**Betaine (entries 1 to 241 of 483)**

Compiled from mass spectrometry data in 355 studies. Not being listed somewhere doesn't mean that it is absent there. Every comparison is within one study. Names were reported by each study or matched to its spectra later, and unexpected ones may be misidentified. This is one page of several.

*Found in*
• blood plasma (Homo sapiens) [33 studies]
• blood serum (Mus musculus) [20 studies]
• liver (Mus musculus) [19 studies]
• blood serum (Homo sapiens) [17 studies]
• blood plasma (Mus musculus) [17 studies]
• heart (Mus musculus) [12 studies]
• feces (Homo sapiens) [10 studies]
• cecal contents (Mus musculus) [9 studies]
• urine (Homo sapiens) [7 studies]
• feces (Mus musculus) [7 studies]
• K562 cells (Homo sapiens) [6 studies]
• kidney (Mus musculus) [6 studies]
• gastrocnemius muscle (Mus musculus) [5 studies]
• liver (Rattus norvegicus) [5 studies]
• liver (Homo sapiens) [4 studies]
• left ventricle (Homo sapiens) [4 studies]
• brain (Mus musculus) [4 studies]
• cerebrospinal fluid (Mus musculus) [4 studies]
• feces (microbial community with Homo sapiens) [4 studies]
• cerebrospinal fluid (Homo sapiens) [3 studies]
• lung (Mus musculus) [3 studies]
• urine (Mus musculus) [3 studies]
• cecum (Mus musculus) [3 studies]
• hippocampus (Rattus norvegicus) [3 studies]
• blood plasma (Rattus norvegicus) [3 studies]
• cultured cells (Saccharomyces cerevisiae) [3 studies]
• skeletal muscle (Bos taurus) [2 studies]
• blood serum (Canis lupus familiaris) [2 studies]
• larva (Danio rerio) [2 studies]
• breast cancer cell lines (Homo sapiens) [2 studies]
• kidney cancer cell lines (Homo sapiens) [2 studies]
• liver cancer cell lines (Homo sapiens) [2 studies]
• prostate cancer cell lines (Homo sapiens) [2 studies]
• AML cell lines (Homo sapiens) [2 studies]
• multiple myeloma cells (Homo sapiens) [2 studies]
• right ventricle (Homo sapiens) [2 studies]
• A549 cells (Homo sapiens) [2 studies]
• red blood cells (Homo sapiens) [2 studies]
• embryonic fibroblasts (Mus musculus) [2 studies]
• skeletal muscle (Mus musculus) [2 studies]
• soleus muscle (Mus musculus) [2 studies]
• quadriceps muscle (Mus musculus) [2 studies]
• small intestine contents (Mus musculus) [2 studies]
• brown adipose tissue (Mus musculus) [2 studies]
• CD4+ T cells (Mus musculus) [2 studies]
• cerebral cortex (Mus musculus) [2 studies]
• retina (Mus musculus) [2 studies]
• colon contents (Mus musculus) [2 studies]
• frontal cortex (Mus musculus) [2 studies]
• hippocampus (Mus musculus) [2 studies]
• hypothalamus (Rattus norvegicus) [2 studies]
• right ventricle (Rattus norvegicus) [2 studies]
• sea ice (microbial community) [2 studies]
• seawater (microbial community) [2 studies]
• whole body (Apis mellifera) [1 study]
• edible part (Beta vulgaris) [1 study]
• uterine fluid (Bos taurus) [1 study]
• blood serum (Bos taurus) [1 study]
• root (Brassica napus with Plasmodiophora brassicae) [1 study]
• whole animal (Caenorhabditis elegans) [1 study]
• L1 larva (Caenorhabditis elegans) [1 study]
• cultured cells (Candida albicans) [1 study]
• MDCK cells (Canis lupus familiaris) [1 study]
• feces (Canis lupus familiaris) [1 study]
• blood plasma (Capra hircus) [1 study]
• milk (Capra hircus) [1 study]
• hemolymph (Cherax tenuimanus) [1 study]
• mother bulb (Corydalis yanhusuo) [1 study]
• son bulb (Corydalis yanhusuo) [1 study]
• root (Cynodon transvaalensis with Belonolaimus longicaudatus) [1 study]
• embryo (Danio rerio) [1 study]
• brain (Danio rerio) [1 study]
• eye (Danio rerio) [1 study]
• fin (Danio rerio) [1 study]
• heart (Danio rerio) [1 study]
• intestine (Danio rerio) [1 study]
• liver (Danio rerio) [1 study]
• muscle (Danio rerio) [1 study]
• blood serum (Danio rerio) [1 study]
• head (Drosophila melanogaster) [1 study]
• whole body (Drosophila pseudoobscura) [1 study]
• cultured cells (Eggerthella lenta) [1 study]
• fruit (Eriobotrya japonica) [1 study]
• cultured cells (Escherichia coli) [1 study]
• cultured cells (Fragilariopsis cylindrus) [1 study]
• cultured cells (Fusobacterium nucleatum) [1 study]
• latex (Hevea brasiliensis) [1 study]
• autonomic ganglia cancer cell lines (Homo sapiens) [1 study]
• biliary tract cancer cell lines (Homo sapiens) [1 study]
• bone cancer cell lines (Homo sapiens) [1 study]
• central nervous system cancer cell lines (Homo sapiens) [1 study]
• endometrium cancer cell lines (Homo sapiens) [1 study]
• haematopoietic and lymphoid cancer cell lines (Homo sapiens) [1 study]
• large intestine cancer cell lines (Homo sapiens) [1 study]
• lung cancer cell lines (Homo sapiens) [1 study]
• esophagus cancer cell lines (Homo sapiens) [1 study]
• ovary cancer cell lines (Homo sapiens) [1 study]
• pancreas cancer cell lines (Homo sapiens) [1 study]
• pleura cancer cell lines (Homo sapiens) [1 study]
• salivary gland cancer cell lines (Homo sapiens) [1 study]
• skin cancer cell lines (Homo sapiens) [1 study]
• soft tissue cancer cell lines (Homo sapiens) [1 study]
• stomach cancer cell lines (Homo sapiens) [1 study]
• thyroid cancer cells (Homo sapiens) [1 study]
• upper aerodigestive tract cancer cell lines (Homo sapiens) [1 study]
• urinary tract cancer cells (Homo sapiens) [1 study]
• scalp (Homo sapiens) [1 study]
• glioblastoma stem cells (Homo sapiens) [1 study]
• keratinocytes (Homo sapiens) [1 study]
• melanoma cells (Homo sapiens) [1 study]
• prostate (Homo sapiens) [1 study]
• breast milk (Homo sapiens) [1 study]
• HepG2 cells (Homo sapiens) [1 study]
• B-cell ALL cell lines (Homo sapiens) [1 study]
• B-cell lymphoma cell lines (Homo sapiens) [1 study]
• CML cell lines (Homo sapiens) [1 study]
• Ewing sarcoma cell lines (Homo sapiens) [1 study]
• T-cell ALL cell lines (Homo sapiens) [1 study]
• T-cell lymphoma cell lines (Homo sapiens) [1 study]
• bile duct cancer cell lines (Homo sapiens) [1 study]
• chondrosarcoma cell lines (Homo sapiens) [1 study]
• colorectal cancer cell lines (Homo sapiens) [1 study]
• endometrial cancer cell lines (Homo sapiens) [1 study]
• esophageal cancer cell lines (Homo sapiens) [1 study]
• giant cell tumor cells (Homo sapiens) [1 study]
• glioma cells (Homo sapiens) [1 study]
• other leukemia cell lines (Homo sapiens) [1 study]
• NSCLC cell lines (Homo sapiens) [1 study]
• small cell lung cancer cells (Homo sapiens) [1 study]
• Burkitt lymphoma cell lines (Homo sapiens) [1 study]
• diffuse large B-cell lymphoma cell lines (Homo sapiens) [1 study]
• Hodgkin lymphoma cell lines (Homo sapiens) [1 study]
• medulloblastoma cell lines (Homo sapiens) [1 study]
• melanoma cell lines (Homo sapiens) [1 study]
• mesothelioma cell lines (Homo sapiens) [1 study]
• neuroblastoma cell lines (Homo sapiens) [1 study]
• osteosarcoma cell lines (Homo sapiens) [1 study]
• ovarian cancer cell lines (Homo sapiens) [1 study]
• pancreatic cancer cell lines (Homo sapiens) [1 study]
• saliva (Homo sapiens) [1 study]
• blood serum (Homo sapiens with Plasmodium falciparum) [1 study]
• fibroblasts (Homo sapiens) [1 study]
• 8988T cells (Homo sapiens) [1 study]
• melanoma xenograft tumor (Homo sapiens with Mus musculus) [1 study]
• blood platelets (Homo sapiens) [1 study]
• xenograft tumor (Homo sapiens with Mus musculus) [1 study]
• HK-2 cells (Homo sapiens) [1 study]
• 786-O cells (Homo sapiens) [1 study]
• 786-M1A cells (Homo sapiens) [1 study]
• 786-M2A cells (Homo sapiens) [1 study]
• HOG cells (Homo sapiens) [1 study]
• BT-474 cells (Homo sapiens) [1 study]
• midbrain organoids (Homo sapiens) [1 study]
• neutrophils (Homo sapiens) [1 study]
• thyroid (Homo sapiens) [1 study]
• fallopian tube epithelial cells (Homo sapiens) [1 study]
• ovarian cancer cells (Homo sapiens) [1 study]
• UOK262 cells (Homo sapiens) [1 study]
• A549 cells (Homo sapiens with Rickettsia parkeri) [1 study]
• amniotic fluid (Homo sapiens) [1 study]
• prostate tumor xenograft (Homo sapiens with Mus musculus) [1 study]
• peripheral blood mononuclear cells (Homo sapiens) [1 study]
• tumor-associated myeloid cells (Homo sapiens) [1 study]
• esophagus (Homo sapiens) [1 study]
• KURAMOCHI cells (Homo sapiens) [1 study]
• cortical organoids (Homo sapiens) [1 study]
• primary tumor (Homo sapiens) [1 study]
• metastatic tumor (Homo sapiens) [1 study]
• tear fluid (Homo sapiens) [1 study]
• glioblastoma cells (Homo sapiens) [1 study]
• JHOC-5 cells (Homo sapiens) [1 study]
• skin-derived cells (Homo sapiens) [1 study]
• U2OS cells (Homo sapiens) [1 study]
• pulmonary artery smooth muscle cells (Homo sapiens) [1 study]
• lymphoblastoid cells (Homo sapiens) [1 study]
• HT-1080 cells (Homo sapiens) [1 study]
• HEK293 cells (Homo sapiens) [1 study]
• iPSC-derived cardiomyocytes (Homo sapiens) [1 study]
• lung tumor (Homo sapiens) [1 study]
• T cells (Homo sapiens) [1 study]
• MIA PaCa-2 cells (Homo sapiens) [1 study]
• CAR-T cells (Homo sapiens) [1 study]
• SEM cells (Homo sapiens) [1 study]
• vitreous humor (Homo sapiens) [1 study]
• red blood cells (Homo sapiens with Babesia divergens) [1 study]
• MCF10A cells (Homo sapiens) [1 study]
• MCF7 cells (Homo sapiens) [1 study]
• natural killer cells (Homo sapiens) [1 study]
• MDA-MB-231 cells (Homo sapiens) [1 study]
• IMR-90 cells (Homo sapiens) [1 study]
• H1299 cells (Homo sapiens) [1 study]
• HEK293T cells (Homo sapiens) [1 study]
• A-498 cells (Homo sapiens) [1 study]
• UMRC-2 cells (Homo sapiens) [1 study]
• UMRC-6 cells (Homo sapiens) [1 study]
• clear cell renal cell carcinoma (Homo sapiens) [1 study]
• kidney (Homo sapiens) [1 study]
• right atrium (Homo sapiens) [1 study]
• iPSC-derived neural progenitor cells (Homo sapiens) [1 study]
• iPSC-derived forebrain excitatory neurons (Homo sapiens) [1 study]
• 143B cells (Homo sapiens) [1 study]
• 143B cells (Homo sapiens with Saccharomyces cerevisiae) [1 study]
• NALM-6 cells (Homo sapiens) [1 study]
• liver (Macaca fascicularis) [1 study]
• hepatic portal vein serum (Macaca fascicularis) [1 study]
• cecal contents (Mesocricetus auratus) [1 study]
• embryonic stem cells (Mus musculus) [1 study]
• induced pluripotent stem cells (Mus musculus) [1 study]
• bone marrow (Mus musculus) [1 study]
• hindbrain (Mus musculus) [1 study]
• feces (Mus musculus with Bacteroides acidifaciens) [1 study]
• feces (Mus musculus with Clostridia) [1 study]
• feces (Mus musculus with Escherichia coli) [1 study]
• hypothalamus (Mus musculus) [1 study]
• nucleus accumbens (Mus musculus) [1 study]
• cecal contents (Mus musculus with Clostridioides difficile) [1 study]
• tumor interstitial fluid (Mus musculus) [1 study]
• blood (Mus musculus) [1 study]
• C2C12 myoblasts (Mus musculus) [1 study]
• anterior cortex (Mus musculus) [1 study]
• soft tissue sarcoma (Mus musculus) [1 study]
• cecal contents (Mus musculus with Bacteroides thetaiotaomicron with Collinsella aerofaciens with Eubacterium rectale with Parabacteroides distasonis with Edwardsiella tarda) [1 study]
• cecal contents (Mus musculus with Bacteroides thetaiotaomicron with Collinsella aerofaciens with Eubacterium rectale with Parabacteroides distasonis with Edwardsiella tarda with Clostridium sporogenes) [1 study]
• cecal contents (Mus musculus with Bacteroides thetaiotaomicron) [1 study]
• cecal contents (Mus musculus with Clostridium sporogenes) [1 study]
• cecal contents (Mus musculus with Anaerostipes sp.) [1 study]
• cecal contents (Mus musculus with Citrobacter portucalensis) [1 study]
• feces (Mus musculus with Bacteroides thetaiotaomicron with Collinsella aerofaciens with Eubacterium rectale with Parabacteroides distasonis with Edwardsiella tarda) [1 study]
• feces (Mus musculus with Bacteroides thetaiotaomicron with Collinsella aerofaciens with Eubacterium rectale with Parabacteroides distasonis with Edwardsiella tarda with Clostridium sporogenes) [1 study]
• feces (Mus musculus with Bacteroides thetaiotaomicron) [1 study]
• feces (Mus musculus with Clostridium sporogenes) [1 study]
• feces (Mus musculus with Anaerostipes sp.) [1 study]
• feces (Mus musculus with Citrobacter portucalensis) [1 study]
• blood serum (Mus musculus with Bacteroides thetaiotaomicron with Collinsella aerofaciens with Eubacterium rectale with Parabacteroides distasonis with Edwardsiella tarda) [1 study]
• blood serum (Mus musculus with Bacteroides thetaiotaomicron with Collinsella aerofaciens with Eubacterium rectale with Parabacteroides distasonis with Edwardsiella tarda with Clostridium sporogenes) [1 study]
• blood serum (Mus musculus with Bacteroides thetaiotaomicron) [1 study]
• blood serum (Mus musculus with Clostridium sporogenes) [1 study]
• blood serum (Mus musculus with Anaerostipes sp.) [1 study]
• blood serum (Mus musculus with Citrobacter portucalensis) [1 study]
• urine (Mus musculus with Bacteroides thetaiotaomicron with Collinsella aerofaciens with Eubacterium rectale with Parabacteroides distasonis with Edwardsiella tarda) [1 study]
• urine (Mus musculus with Bacteroides thetaiotaomicron with Collinsella aerofaciens with Eubacterium rectale with Parabacteroides distasonis with Edwardsiella tarda with Clostridium sporogenes) [1 study]